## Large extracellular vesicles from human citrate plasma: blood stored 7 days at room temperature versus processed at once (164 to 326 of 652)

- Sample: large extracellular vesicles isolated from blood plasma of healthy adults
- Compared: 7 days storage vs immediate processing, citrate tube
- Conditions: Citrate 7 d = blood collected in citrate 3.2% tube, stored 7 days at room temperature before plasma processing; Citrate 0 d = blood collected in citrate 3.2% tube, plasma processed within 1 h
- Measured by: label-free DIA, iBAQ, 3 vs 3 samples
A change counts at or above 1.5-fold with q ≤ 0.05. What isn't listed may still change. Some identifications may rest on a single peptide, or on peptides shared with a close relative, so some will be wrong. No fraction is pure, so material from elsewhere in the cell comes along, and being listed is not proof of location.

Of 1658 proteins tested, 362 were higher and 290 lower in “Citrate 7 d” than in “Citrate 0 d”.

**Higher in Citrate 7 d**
- EFHD2  25×, 3/3 agree, q=0.01
- ACHE  24×, 2/2 agree, q=0.02
- SELENBP1  24×, 3/3 agree, q=0.01
- GYS1  23×, 3/3 agree, q=0.01
- SEMA7A  23×, 3/3 agree, q=0.02
- ICAM4  23×, 2/2 agree, q=0.02
- ASL  23×, 2/2 agree, q=0.02
- CHMP1A  23×, 3/3 agree, q=0.009
- IST1  23×, 3/3 agree, q=0.01
- VTA1  22×, 2/2 agree, q=0.02
- TGM2  22×, 3/3 agree, q=0.01
- CEACAM5  21×, 3/3 agree, q=0.01
- ABCG2  21×, 2/2 agree, q=0.03
- BASP1  19×, 3/3 agree, q=0.009
- BLVRB  19×, 3/3 agree, q=0.009
- CD58  19×, 3/3 agree, q=0.03
- CD44  19×, 3/3 agree, q=0.01
- CD82  19×, 2/2 agree, q=0.04
- ANXA1  19×, 3/3 agree, q=0.009
- FPR1  18×, 2/2 agree, q=0.03
- BCAM  17×, 3/3 agree, q=0.02
- RNASE3  16×, 2/2 agree, q=0.05
- ICAM3  16×, 3/3 agree, q=0.009
- MMP9  15×, 3/3 agree, q=0.01
- HBD  15×, 3/3 agree, q=0.02
- RPS3  15×, 3/3 agree, q=0.02
- TSG101  15×, 3/3 agree, q=0.02
- MARCKSL1  15×, 2/2 agree, q=0.03
- HBA1  14×, 3/3 agree, q=0.03
- PDCD6IP  14×, 3/3 agree, q=0.009
- VPS4B  13×, 3/3 agree, q=0.01
- CD5  13×, 2/2 agree, q=0.04
- HAGH  13×, 3/3 agree, q=0.01
- LARS1  13×, 2/2 agree, q=0.02
- AGL  13×, 3/3 agree, q=0.02
- CA2  13×, 3/3 agree, q=0.01
- CHMP2A  13×, 3/3 agree, q=0.009
- ANXA3  12×, 3/3 agree, q=0.01
- STK3  12×, 2/2 agree, q=0.04
- BST1  12×, 3/3 agree, q=0.01
- SMIM5  12×, 2/2 agree, q=0.03
- UBE2N  12×, 3/3 agree, q=0.03
- PFKM  12×, 2/2 agree, q=0.03
- LTF  12×, 3/3 agree, q=0.01
- GBE1  11×, 2/2 agree, q=0.04
- COPB1  11×, 2/2 agree, q=0.04

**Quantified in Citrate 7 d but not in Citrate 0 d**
- XRCC6  3/3 replicates
- FCAR  3/3 replicates
- SIGLEC5  3/3 replicates
- GIMAP4  3/3 replicates
- HNRNPA3  3/3 replicates
- HNRNPC  3/3 replicates
- HNRNPA2B1  3/3 replicates
- PAFAH1B3  3/3 replicates
- IGSF6  3/3 replicates
- CSTB  3/3 replicates
- LMNB1  3/3 replicates
- CLEC12A  3/3 replicates
- OXSR1  3/3 replicates
- MMP25  3/3 replicates
- CHI3L1  3/3 replicates
- ADGRG3  3/3 replicates
- SKP1  3/3 replicates
- DDT  3/3 replicates
- DYSF  3/3 replicates
- CEACAM1  3/3 replicates
- DDX17  3/3 replicates
- PDXP  3/3 replicates
- PLAUR  3/3 replicates
- STEAP4  3/3 replicates
- TESC  3/3 replicates
- RNPEP  3/3 replicates
- ELAVL1  3/3 replicates
- MGAM  3/3 replicates
- RPL24  3/3 replicates
- FZD5  3/3 replicates
- NECTIN1  3/3 replicates
- ADGRE5  3/3 replicates
- RPS3A  3/3 replicates
- TES  3/3 replicates
- HNRNPH1  3/3 replicates
- CC2D1A  3/3 replicates
- PDCD4  3/3 replicates
- SIGLEC9  3/3 replicates
- LRRC25  3/3 replicates
- ATP1B2  3/3 replicates
- PTPN23  3/3 replicates
- ARRB2  3/3 replicates
- DNAJC5  3/3 replicates
- BIN3  3/3 replicates
- FGR  3/3 replicates
- EVI2B  3/3 replicates
- CD2  3/3 replicates

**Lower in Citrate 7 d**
- F2  15×, 3/3 agree, q=0.009
- APOH  14×, 3/3 agree, q=0.01
- DAB2  14×, 2/2 agree, q=0.03
- RBP4  14×, 3/3 agree, q=0.01
- CS  14×, 3/3 agree, q=0.04
- APOE  14×, 3/3 agree, q=0.009
- IVD  13×, 2/2 agree, q=0.04
- SERPINF2  13×, 3/3 agree, q=0.009
- TMEM40  13×, 3/3 agree, q=0.04
- TGFBI  13×, 2/2 agree, q=0.03
- MYL9  12×, 3/3 agree, q=0.009
- SLC25A5  12×, 3/3 agree, q=0.01
- CSRP1  12×, 3/3 agree, q=0.03
- CFHR3  12×, 3/3 agree, q=0.01
- IGHV3-30-3  12×, 3/3 agree, q=0.01
- TPM1  12×, 3/3 agree, q=0.009
- GOT2  12×, 3/3 agree, q=0.04
- GNS  11×, 2/2 agree, q=0.04
- CD226  11×, 2/2 agree, q=0.03
- APCS  11×, 3/3 agree, q=0.009
- STIM1  11×, 3/3 agree, q=0.02
- CD5L  11×, 3/3 agree, q=0.009
- F12  11×, 3/3 agree, q=0.05
- LTBP1  11×, 3/3 agree, q=0.04
- MDH2  11×, 3/3 agree, q=0.01
- VPS13A  11×, 2/2 agree, q=0.03
- PRKCA  11×, 3/3 agree, q=0.02
- LGALS3BP  11×, 3/3 agree, q=0.01
- FKBP3  11×, 2/2 agree, q=0.04
- C1S  11×, 2/2 agree, q=0.03
- CFB  11×, 3/3 agree, q=0.009
- PRKCSH  11×, 3/3 agree, q=0.01
- TF  11×, 3/3 agree, q=0.01
- KIF2A  11×, 3/3 agree, q=0.02
- IGKV1-8  10×, 3/3 agree, q=0.01
- ACO2  10×, 3/3 agree, q=0.03
- CTSC  10×, 3/3 agree, q=0.03
- PDHB  10×, 3/3 agree, q=0.04
- SLC25A11  10×, 2/2 agree, q=0.04
- IGLV2-14  9.9×, 2/2 agree, q=0.02
- IGLV9-49  9.5×, 3/3 agree, q=0.02
- IGHA2  9.2×, 3/3 agree, q=0.009
- CP  9.2×, 3/3 agree, q=0.01
- IGHV3-7  9.1×, 3/3 agree, q=0.01
- IGKV3D-15  9×, 3/3 agree, q=0.01
- HPX  8.9×, 3/3 agree, q=0.009
- LMNA  8.8×, 2/2 agree, q=0.04

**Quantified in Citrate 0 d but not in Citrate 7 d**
- IGLV5-39  3/3 replicates
- COX6B1  3/3 replicates
- CDC42BPB  3/3 replicates
- SERPINA6  3/3 replicates
- STOML2  3/3 replicates
- EBP  3/3 replicates
- CTSW  3/3 replicates
- RTN3  3/3 replicates
- PCSK6  3/3 replicates
- ARHGAP6  3/3 replicates
- SCO1  3/3 replicates
- BDNF  3/3 replicates
- NDUFB5  3/3 replicates
- EMC8  3/3 replicates
- SIAE  3/3 replicates
- SDF2  3/3 replicates
- NDUFA8  3/3 replicates
- APOOL  3/3 replicates
- EBLN1  3/3 replicates
- ALG5  3/3 replicates
- ADCY6  3/3 replicates
- PLXNB3  3/3 replicates
- ATP6V1H  3/3 replicates